# Helicobacter pylori Small ribosomal subunit protein uS13 (rpsM)

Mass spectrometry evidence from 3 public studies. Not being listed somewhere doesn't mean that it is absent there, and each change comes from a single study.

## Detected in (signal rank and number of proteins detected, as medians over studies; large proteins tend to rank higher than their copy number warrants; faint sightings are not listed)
cultured cells  no. 100 of 1100 (3 studies, 44 to 250)

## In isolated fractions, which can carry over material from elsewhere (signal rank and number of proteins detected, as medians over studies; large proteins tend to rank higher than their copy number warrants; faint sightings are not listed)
cultured cells, shaving supernatant  no. 140 of 800 (1 study)

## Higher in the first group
trypsin shaving vs no trypsin, 10 min, unfixed cells, in shaving supernatant of live Helicobacter pylori strain J99 cells: 2.6× (n=4)
trypsin shaving vs no trypsin, 20 min, unfixed cells, in shaving supernatant of live Helicobacter pylori strain J99 cells: 3.4× (n=4)
trypsin shaving vs no trypsin, 30 min, unfixed cells, in shaving supernatant of live Helicobacter pylori strain J99 cells: 4.4× (n=4)
trypsin shaving vs no trypsin, 10 min, PFA-fixed cells, in shaving supernatant of live Helicobacter pylori strain J99 cells: 2.1× (n=4)
trypsin shaving vs no trypsin, 20 min, PFA-fixed cells, in shaving supernatant of live Helicobacter pylori strain J99 cells: 2× (n=4)